**Sodium/hydrogen exchanger 3 (Slc9a3) in Rattus norvegicus**

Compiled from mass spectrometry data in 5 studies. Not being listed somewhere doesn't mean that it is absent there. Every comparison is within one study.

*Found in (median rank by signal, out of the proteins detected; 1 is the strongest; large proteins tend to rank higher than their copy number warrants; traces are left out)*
kidney; no. 2400 of 7300 (3 studies, 1900 to 2900)
urine; no. 1300 of 1900 (1 study)
cerebellum molecular layer; no. 2300 of 5100 (1 study)
kidney tubules; no. 2600 of 5900 (1 study)

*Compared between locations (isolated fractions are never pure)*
Rattus norvegicus; tubules vs glomeruli, after ex vivo perifusion: 9.9-fold higher (n=3)